## CD630_36700 cysteine desulfurase in Clostridioides difficile [Q181S2]

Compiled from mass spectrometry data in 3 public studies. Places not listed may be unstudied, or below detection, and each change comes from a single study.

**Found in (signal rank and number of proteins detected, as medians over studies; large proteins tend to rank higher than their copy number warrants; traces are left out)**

cultured cells (Clostridioides difficile with Agathobacter rectalis)	rank 460 of 1700 (1 study)
cultured cells	rank 570 of 1600 (3 studies, 320 to 610)

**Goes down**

Clostridioides difficile 630 grown anaerobically in mGAM medium; co-culture with Agathobacter rectalis vs mono-culture: 1.7× (n=4)